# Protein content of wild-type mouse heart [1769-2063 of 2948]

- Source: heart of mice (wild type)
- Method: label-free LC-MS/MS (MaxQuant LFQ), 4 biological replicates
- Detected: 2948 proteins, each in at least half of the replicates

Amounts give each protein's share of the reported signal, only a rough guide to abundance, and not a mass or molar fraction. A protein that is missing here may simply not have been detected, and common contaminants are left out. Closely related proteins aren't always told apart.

- Prpf19 – Pre-mRNA-processing factor 19 | 8.5 ppm
- Etf1 – Eukaryotic peptide chain release factor subunit 1 | 8.5 ppm
- Capg – Macrophage-capping protein | 8.5 ppm
- Rbp7 – Retinoid-binding protein 7 | 8.5 ppm
- Dap3 – Small ribosomal subunit protein mS29 | 8.5 ppm
- Cox17 – Cytochrome c oxidase copper chaperone | 8.5 ppm
- Nid2 – Nidogen-2 | 8.5 ppm
- Higd2a – HIG1 domain family member 2A | 8.4 ppm
- Trim28 – Transcription intermediary factor 1-beta | 8.4 ppm
- Fsd2 – Fibronectin type III and SPRY domain-containing protein 2 | 8.4 ppm
- Ssr4 – Translocon-associated protein subunit delta | 8.4 ppm
- Pdlim3 – PDZ and LIM domain protein 3 | 8.4 ppm
- Azgp1 – Zinc-alpha-2-glycoprotein | 8.4 ppm
- Acy1 – Aminoacylase-1 | 8.4 ppm
- Khsrp – Far upstream element-binding protein 2 | 8.4 ppm
- Flnb – Filamin-B | 8.3 ppm
- Btf3l4 – Transcription factor BTF3 homolog 4 | 8.3 ppm
- Ilf3 – Interleukin enhancer-binding factor 3 | 8.3 ppm
- Gss – Glutathione synthetase | 8.2 ppm
- Smc1a – Structural maintenance of chromosomes protein 1A | 8.2 ppm
- Hebp1 – Heme-binding protein 1 | 8.2 ppm
- Prob1 – Proline rich basic protein 1 | 8.2 ppm
- Pter – N-acetyltaurine hydrolase | 8.2 ppm
- Cpn2 – Carboxypeptidase N subunit 2 | 8.2 ppm
- Igbp1 – Immunoglobulin-binding protein 1 | 8.2 ppm
- Lasp1 – LIM and SH3 domain protein 1 | 8.1 ppm
- Lin7c – Protein lin-7 homolog C | 8.1 ppm
- Timm8b – Mitochondrial import inner membrane translocase subunit Tim8 B | 8.1 ppm
- Snap23 – Synaptosomal-associated protein 23 | 8.1 ppm
- Agpat3 – 1-acyl-sn-glycerol-3-phosphate acyltransferase gamma | 8 ppm
- Crkl – Crk-like protein | 8 ppm
- Ssb – Lupus La protein homolog | 8 ppm
- Gclm – Glutamate--cysteine ligase regulatory subunit | 8 ppm
- Gpcpd1 – Glycerophosphocholine phosphodiesterase GPCPD1 | 8 ppm
- Inpp5a – Inositol polyphosphate-5-phosphatase A | 8 ppm
- Hypk – Huntingtin-interacting protein K | 8 ppm
- Anpep – Aminopeptidase N | 8 ppm
- Mrpl24 – Large ribosomal subunit protein uL24m | 8 ppm
- Ufm1 – Ubiquitin-fold modifier 1 | 7.9 ppm
- Ttll12 – Tubulin--tyrosine ligase-like protein 12 | 7.9 ppm
- Zmpste24 – CAAX prenyl protease 1 homolog | 7.9 ppm
- Ttc19 – Tetratricopeptide repeat protein 19, mitochondrial | 7.9 ppm
- Actl6a – Actin-like protein 6A | 7.9 ppm
- Erh – Enhancer of rudimentary homolog | 7.9 ppm
- Rfk – Riboflavin kinase | 7.8 ppm
- Slc35a4 | 7.8 ppm
- Apoc3 – Apolipoprotein C-III | 7.8 ppm
- Pptc7 – Protein phosphatase PTC7 homolog | 7.8 ppm
- Phyhd1 – Phytanoyl-CoA dioxygenase domain-containing protein 1 | 7.8 ppm
- Mrps34 – Small ribosomal subunit protein mS34 | 7.8 ppm
- Usp4 – Ubiquitin carboxyl-terminal hydrolase 4 | 7.8 ppm
- Surf1 – Surfeit locus protein 1 | 7.8 ppm
- Cdv3 – Protein CDV3 | 7.7 ppm
- Mmaa – Methylmalonic aciduria type A homolog, mitochondrial | 7.7 ppm
- Grb14 – Growth factor receptor-bound protein 14 | 7.7 ppm
- Tbcb – Tubulin-folding cofactor B | 7.7 ppm
- Uqcc2 – Ubiquinol-cytochrome c reductase complex assembly factor 2 | 7.7 ppm
- Erp29 – Endoplasmic reticulum resident protein 29 | 7.6 ppm
- Tmx2 – Thioredoxin-related transmembrane protein 2 | 7.6 ppm
- Cttn – Src substrate cortactin | 7.6 ppm
- Gstt2 – Glutathione S-transferase theta-2 | 7.6 ppm
- Tmx4 – Thioredoxin-related transmembrane protein 4 | 7.6 ppm
- Nptn – Neuroplastin | 7.5 ppm
- Aarsd1 – Alanyl-tRNA editing protein Aarsd1 | 7.5 ppm
- Slc25a22 – Mitochondrial glutamate carrier 1 | 7.5 ppm
- Mrpl38 – Large ribosomal subunit protein mL38 | 7.5 ppm
- Dars2 – Aspartate--tRNA ligase, mitochondrial | 7.5 ppm
- Mrpl45 – Large ribosomal subunit protein mL45 | 7.5 ppm
- Hnrnpa0 – Heterogeneous nuclear ribonucleoprotein A0 | 7.5 ppm
- Fmc1 – Protein FMC1 homolog | 7.4 ppm
- Ace – Angiotensin-converting enzyme | 7.4 ppm
- Gbp2 – Guanylate-binding protein 2 | 7.4 ppm
- Rpl35a – Large ribosomal subunit protein eL33 | 7.4 ppm
- Mrpl13 – Large ribosomal subunit protein uL13m | 7.4 ppm
- Tmod4 – Tropomodulin-4 | 7.4 ppm
- Rab5b – Ras-related protein Rab-5B | 7.4 ppm
- Hmbs – Porphobilinogen deaminase | 7.3 ppm
- Igkv3-2 – Ig kappa chain V-III region PC 2880/PC 1229 | 7.3 ppm
- Ppp6c – Serine/threonine-protein phosphatase 6 catalytic subunit | 7.3 ppm
- Mrpl17 – Large ribosomal subunit protein bL17m | 7.3 ppm
- Lamtor2 – Ragulator complex protein LAMTOR2 | 7.3 ppm
- Qki – KH domain-containing RNA-binding protein QKI | 7.3 ppm
- Tomm6 – Mitochondrial import receptor subunit TOM6 homolog | 7.3 ppm
- Mrpl19 – Large ribosomal subunit protein bL19m | 7.3 ppm
- Tubb6 – Tubulin beta-6 chain | 7.2 ppm
- Txndc5 – Thioredoxin domain-containing protein 5 | 7.2 ppm, seen in 3 of 4
- Tinagl1 – Tubulointerstitial nephritis antigen-like | 7.2 ppm, seen in 3 of 4
- Mat2b – Methionine adenosyltransferase 2 subunit beta | 7.2 ppm
- Itga6 – Integrin alpha-6 | 7.2 ppm
- Cd47 – Leukocyte surface antigen CD47 | 7.2 ppm
- Ap1g1 – AP-1 complex subunit gamma-1 | 7.2 ppm
- Tax1bp3 – Tax1-binding protein 3 | 7.2 ppm
- Hmga1 – High mobility group protein HMG-I/HMG-Y | 7.1 ppm
- Qrsl1 – Glutamyl-tRNA(Gln) amidotransferase subunit A, mitochondrial | 7.1 ppm
- Tfrc – Transferrin receptor protein 1 | 7.1 ppm
- Mrps35 – Small ribosomal subunit protein mS35 | 7.1 ppm
- Bcap29 – B-cell receptor-associated protein 29 | 7.1 ppm
- Slc30a9 – Proton-coupled zinc antiporter SLC30A9, mitochondrial | 7.1 ppm
- Dsc2 – Desmocollin-2 | 7.1 ppm, seen in 3 of 4
- Ap2s1 – AP-2 complex subunit sigma | 7.1 ppm
- Fblim1 – Filamin-binding LIM protein 1 | 7.1 ppm
- Emc1 – ER membrane protein complex subunit 1 | 7 ppm
- Ly6c1/Ly6c2 – Lymphocyte antigen 6C1 | 7 ppm
- H1-5 – Histone H1.5 | 7 ppm
- Sh3glb2 – Endophilin-B2 | 7 ppm
- Plin5 – Perilipin-5 | 7 ppm
- Camk2g – Calcium/calmodulin-dependent protein kinase type II subunit gamma | 7 ppm
- Ampd3 – AMP deaminase 3 | 7 ppm
- C8b – Complement component C8 beta chain | 7 ppm
- Pnpo – Pyridoxine-5'-phosphate oxidase | 7 ppm
- Hspbp1 – Hsp70-binding protein 1 | 7 ppm
- Rhoc – Rho-related GTP-binding protein RhoC | 6.9 ppm
- Hacd1 – Very-long-chain (3R)-3-hydroxyacyl-CoA dehydratase 1 | 6.9 ppm
- Cmc1 – COX assembly mitochondrial protein homolog | 6.9 ppm
- Cbx3 – Chromobox protein homolog 3 | 6.9 ppm
- Lrrc59 – Leucine-rich repeat-containing protein 59 | 6.9 ppm
- Trim55 – Tripartite motif-containing 55 | 6.9 ppm
- Bola2 – BolA-like protein 2 | 6.9 ppm
- Mrpl41 – Large ribosomal subunit protein mL41 | 6.8 ppm
- Dbnl – Drebrin-like protein | 6.8 ppm
- Ptgds – Prostaglandin-H2 D-isomerase | 6.8 ppm
- Iqca1 – Dynein regulatory complex protein 11 | 6.8 ppm, seen in 3 of 4
- Map2k3 – Dual specificity mitogen-activated protein kinase kinase 3 | 6.8 ppm
- Ppm1f – Protein phosphatase 1F | 6.8 ppm
- Fundc1 – FUN14 domain-containing protein 1 | 6.8 ppm
- Mrpl14 – Large ribosomal subunit protein uL14m | 6.8 ppm
- Inppl1 – Phosphatidylinositol 3,4,5-trisphosphate 5-phosphatase 2 | 6.7 ppm
- Sec23ip – SEC23-interacting protein | 6.7 ppm
- Ptrhd1 – Putative peptidyl-tRNA hydrolase PTRHD1 | 6.7 ppm
- Nans – N-acetylneuraminate-9-phosphate synthase | 6.7 ppm
- Rexo2 – Oligoribonuclease, mitochondrial | 6.7 ppm
- Cutc – Copper homeostasis protein cutC homolog | 6.7 ppm
- Dut – Deoxyuridine 5'-triphosphate nucleotidohydrolase | 6.7 ppm
- Rbmxl1 – RNA binding motif protein, X-linked-like-1 | 6.7 ppm
- Naga – Alpha-N-acetylgalactosaminidase | 6.7 ppm
- Ctsf – Cathepsin F | 6.6 ppm
- Rragc – Ras-related GTP-binding protein C | 6.6 ppm
- Ctnnd1 – Catenin delta-1 | 6.6 ppm
- Fgf1 – Fibroblast growth factor 1 | 6.6 ppm
- Lyrm9 – LYR motif-containing protein 9 | 6.6 ppm
- Eps15l1 – Epidermal growth factor receptor substrate 15-like 1 | 6.6 ppm
- Clint1 – Clathrin interactor 1 | 6.6 ppm
- Mrps16 – Small ribosomal subunit protein bS16m | 6.5 ppm
- Ablim2 – Actin-binding LIM protein 2 | 6.5 ppm
- Metap1 – Methionine aminopeptidase 1 | 6.5 ppm
- Scfd1 – Sec1 family domain-containing protein 1 | 6.5 ppm
- Eif6 – Eukaryotic translation initiation factor 6 | 6.5 ppm, seen in 3 of 4
- Mrps15 – Small ribosomal subunit protein uS15m | 6.5 ppm
- Mrps26 – Small ribosomal subunit protein mS26 | 6.5 ppm
- Ago2 – Protein argonaute-2 | 6.5 ppm
- Tra2b – Transformer-2 protein homolog beta | 6.5 ppm
- Czib – CXXC motif containing zinc binding protein | 6.5 ppm
- Prorsd1 – Prolyl-tRNA synthetase associated domain-containing protein 1 | 6.5 ppm, seen in 3 of 4
- Trmt112 – Multifunctional methyltransferase subunit TRM112-like protein | 6.5 ppm, seen in 3 of 4
- Wbp2 – WW domain-binding protein 2 | 6.5 ppm
- Timm29 – Mitochondrial import inner membrane translocase subunit Tim29 | 6.5 ppm
- Epb41l2 – Band 4.1-like protein 2 | 6.4 ppm
- Borcs5 – BLOC-1-related complex subunit 5 | 6.4 ppm
- Septin11 – Septin-11 | 6.4 ppm
- Lcp1 – Plastin-2 | 6.4 ppm
- Gphn – Gephyrin | 6.4 ppm
- Map1lc3b – Microtubule-associated protein 1 light chain 3 beta | 6.4 ppm
- Eef1e1 – Eukaryotic translation elongation factor 1 epsilon-1 | 6.4 ppm
- Lamtor5 – Ragulator complex protein LAMTOR5 | 6.4 ppm
- Eif1/Eif1b – Eukaryotic translation initiation factor 1 | 6.3 ppm
- Guk1 – Guanylate kinase | 6.3 ppm
- Uros – Uroporphyrinogen-III synthase | 6.3 ppm, seen in 3 of 4
- Mrps7 – Small ribosomal subunit protein uS7m | 6.3 ppm
- Ppp2r3a – Protein phosphatase 2, regulatory subunit B'', alpha | 6.3 ppm
- Mars2 – Methionine--tRNA ligase, mitochondrial | 6.2 ppm
- Rhot2 – Mitochondrial Rho GTPase 2 | 6.2 ppm
- Mypn – Myopalladin | 6.2 ppm
- Bnip3 – BCL2/adenovirus E1B 19 kDa protein-interacting protein 3 | 6.2 ppm
- Cacybp – Calcyclin-binding protein | 6.2 ppm, seen in 3 of 4
- Sephs1 – Selenide, water dikinase 1 | 6.2 ppm
- Svil – Supervillin | 6.1 ppm
- Prpsap1 – Phosphoribosyl pyrophosphate synthase-associated protein 1 | 6.1 ppm
- Kcna7 – Potassium voltage-gated channel subfamily A member 7 | 6.1 ppm
- Dnajc5 – DnaJ homolog subfamily C member 5 | 6.1 ppm
- Cd81 – CD81 antigen | 6.1 ppm
- Mrpl43 – Large ribosomal subunit protein mL43 | 6.1 ppm
- Gcat – 2-amino-3-ketobutyrate coenzyme A ligase, mitochondrial | 6.1 ppm
- Myadm – Myeloid-associated differentiation marker | 6.1 ppm
- Arf4 – ADP-ribosylation factor 4 | 6.1 ppm
- Sncg – Gamma-synuclein | 6 ppm
- Chchd4 – Mitochondrial intermembrane space import and assembly protein 40 | 6 ppm
- Vwa1 – von Willebrand factor A domain-containing protein 1 | 6 ppm
- Cpq – Carboxypeptidase Q | 5.9 ppm
- Coq4 – Ubiquinone biosynthesis protein COQ4 homolog, mitochondrial | 5.9 ppm
- Snx6 – Sorting nexin-6 | 5.9 ppm
- Tmed2 – Transmembrane emp24 domain-containing protein 2 | 5.9 ppm
- Coa6 – Cytochrome c oxidase assembly factor 6 homolog | 5.9 ppm
- Uba5 – Ubiquitin-like modifier-activating enzyme 5 | 5.9 ppm
- Tmed4 – Transmembrane emp24 domain-containing protein 4 | 5.9 ppm
- Macroh2a2 – Core histone macro-H2A.2 | 5.8 ppm, seen in 3 of 4
- Lgmn – Legumain | 5.8 ppm
- Mrpl47 – Large ribosomal subunit protein uL29m | 5.8 ppm
- Ivns1abp – Influenza virus NS1A-binding protein homolog | 5.8 ppm
- Snrpg – Small nuclear ribonucleoprotein G | 5.8 ppm
- Rars2 – Probable arginine--tRNA ligase, mitochondrial | 5.8 ppm
- Tomm40l – Mitochondrial import receptor subunit TOM40B | 5.8 ppm
- Gsk3b – Glycogen synthase kinase-3 beta | 5.8 ppm
- Eif4a3 – Eukaryotic initiation factor 4A-III | 5.8 ppm
- Eri3 – ERI1 exoribonuclease 3 | 5.8 ppm, seen in 3 of 4
- Fn3k – Fructosamine-3-kinase | 5.8 ppm
- Mrpl49 – Large ribosomal subunit protein mL49 | 5.8 ppm
- Nrp1 – Neuropilin-1 | 5.8 ppm
- Timm10b – Mitochondrial import inner membrane translocase subunit Tim10 B | 5.8 ppm
- Cnpy2 – Protein canopy homolog 2 | 5.7 ppm
- Aldh3a2 – Aldehyde dehydrogenase family 3 member A2 | 5.7 ppm
- Arpc1b – Actin-related protein 2/3 complex subunit 1B | 5.7 ppm
- Ubap2l – Ubiquitin-associated protein 2-like | 5.7 ppm
- Igkv6-17 – Immunoglobulin kappa chain variable 6-17 | 5.7 ppm
- Uap1 – UDP-N-acetylhexosamine pyrophosphorylase | 5.7 ppm
- Fubp1 – Far upstream element-binding protein 1 | 5.7 ppm
- Fam114a2 – Protein FAM114A2 | 5.7 ppm
- Snrpd3 – Small nuclear ribonucleoprotein Sm D3 | 5.6 ppm
- Cpne1 – Copine-1 | 5.6 ppm
- Parva – Alpha-parvin | 5.6 ppm
- Hsdl1 – Inactive hydroxysteroid dehydrogenase-like protein 1 | 5.6 ppm
- Creg1 – Protein CREG1 | 5.6 ppm
- Prmt5 – Protein arginine N-methyltransferase 5 | 5.6 ppm
- Tsnax – Translin-associated protein X | 5.6 ppm
- Sirt2 – NAD-dependent protein deacetylase sirtuin-2 | 5.6 ppm
- Ruvbl1 – RuvB-like 1 | 5.6 ppm
- Egfr – Epidermal growth factor receptor | 5.6 ppm, seen in 3 of 4
- Mrps18b – Small ribosomal subunit protein mS40 | 5.6 ppm
- Galk2 – N-acetylgalactosamine kinase | 5.5 ppm
- Glg1 – Golgi apparatus protein 1 | 5.5 ppm
- Eftud2 – 116 kDa U5 small nuclear ribonucleoprotein component | 5.5 ppm
- Sf3b3 – Splicing factor 3B subunit 3 | 5.5 ppm
- Ndrg1 – Protein NDRG1 | 5.5 ppm
- Mrpl44 – Large ribosomal subunit protein mL44 | 5.5 ppm
- Snx5 – Sorting nexin-5 | 5.5 ppm
- Rabep1 – Rab GTPase-binding effector protein 1 | 5.5 ppm
- Smim20 – Small integral membrane protein 20 | 5.5 ppm
- Marchf5 – E3 ubiquitin-protein ligase MARCHF5 | 5.5 ppm, seen in 2 of 4
- Ears2 – Nondiscriminating glutamyl-tRNA synthetase EARS2, mitochondrial | 5.5 ppm
- Pxn – Paxillin | 5.4 ppm
- Nmt1 – Glycylpeptide N-tetradecanoyltransferase 1 | 5.4 ppm, seen in 3 of 4
- Ap1m1 – AP-1 complex subunit mu-1 | 5.4 ppm
- Cyria – CYFIP-related Rac1 interactor A | 5.4 ppm
- Gpld1 – Phosphatidylinositol-glycan-specific phospholipase D | 5.4 ppm
- Khdrbs1 – KH domain-containing, RNA-binding, signal transduction-associated protein 1 | 5.3 ppm
- Ctsz – Cathepsin Z | 5.3 ppm
- Hnrnpul1 – Heterogeneous nuclear ribonucleoprotein U-like protein 1 | 5.3 ppm
- Pgm2 – Phosphopentomutase | 5.3 ppm
- Snrpd1 – Small nuclear ribonucleoprotein Sm D1 | 5.3 ppm
- Ppp1r12c – Protein phosphatase 1 regulatory subunit 12C | 5.3 ppm, seen in 3 of 4
- Mtatp6 – ATP synthase F(0) complex subunit a | 5.3 ppm
- Arl1 – ADP-ribosylation factor-like protein 1 | 5.3 ppm
- Abcb1a/Abcb1b – ATP-dependent translocase ABCB1 | 5.3 ppm, seen in 3 of 4
- Eif3k – Eukaryotic translation initiation factor 3 subunit K | 5.3 ppm
- Fbp2 – Fructose-1,6-bisphosphatase isozyme 2 | 5.3 ppm
- Ankrd1 – Ankyrin repeat domain-containing protein 1 | 5.3 ppm
- Comtd1 – Catechol O-methyltransferase domain-containing protein 1 | 5.3 ppm
- Tmem177 – Transmembrane protein 177 | 5.2 ppm
- Gadd45gip1 – Large ribosomal subunit protein mL64 | 5.2 ppm
- Tsn – Translin | 5.2 ppm
- Aamdc – Mth938 domain-containing protein | 5.2 ppm
- Tprg1l – Tumor protein p63-regulated gene 1-like protein | 5.2 ppm
- Wfs1 – Wolframin | 5.2 ppm
- Usp47 – Ubiquitin carboxyl-terminal hydrolase 47 | 5.2 ppm
- Ighv5-17 – Ig heavy chain V region MOPC 21 | 5.2 ppm
- Ganc – Neutral alpha-glucosidase C | 5.2 ppm
- Mlf1 – Myeloid leukemia factor 1 | 5.1 ppm
- Snca – Alpha-synuclein | 5.1 ppm
- Impa2 – Inositol monophosphatase 2 | 5.1 ppm
- Cnn3 – Calponin-3 | 5.1 ppm
- Them4 – Acyl-coenzyme A thioesterase THEM4 | 5.1 ppm
- Tstd3 – Thiosulfate sulfurtransferase/rhodanese-like domain-containing protein 3 | 5.1 ppm
- Rbm8a – RNA-binding protein 8A | 5.1 ppm
- Ifi35 – Interferon-induced 35 kDa protein homolog | 5.1 ppm
- H2-D1 – H-2 class I histocompatibility antigen, D-B alpha chain | 5 ppm
- Alkbh3 – Alpha-ketoglutarate-dependent dioxygenase alkB homolog 3 | 5 ppm
- Bicd2 – Protein bicaudal D homolog 2 | 5 ppm
- 2310061I04Rik – RIKEN cDNA 2310061I04 gene | 5 ppm
- Cpne3 – Copine-3 | 5 ppm
- Rab4a – Ras-related protein Rab-4A | 5 ppm
- Atp6v1h – V-type proton ATPase subunit H | 5 ppm
- Hopx – Homeodomain-only protein | 5 ppm, seen in 3 of 4
- Prodh – Proline dehydrogenase 1, mitochondrial | 5 ppm
- Srpra – Signal recognition particle receptor subunit alpha | 5 ppm
- Dctpp1 – dCTP pyrophosphatase 1 | 5 ppm
- Pfdn1 – Prefoldin subunit 1 | 5 ppm
- Nt5c3b – 7-methylguanosine phosphate-specific 5'-nucleotidase | 4.9 ppm
- P01801 – Ig heavy chain V-III region J606 | 4.9 ppm
- Oma1 – Metalloendopeptidase OMA1, mitochondrial | 4.9 ppm, seen in 3 of 4
- Slc25a46 – Mitochondrial outer membrane protein SLC25A46 | 4.9 ppm
- Mmrn2 – Multimerin-2 | 4.9 ppm
- Fbl – rRNA 2'-O-methyltransferase fibrillarin | 4.9 ppm
- Gpam – Glycerol-3-phosphate acyltransferase 1, mitochondrial | 4.9 ppm
- Kpna1 – Importin subunit alpha-5 | 4.9 ppm
- Lbr – Delta(14)-sterol reductase LBR | 4.9 ppm
- Serpind1 – Heparin cofactor 2 | 4.9 ppm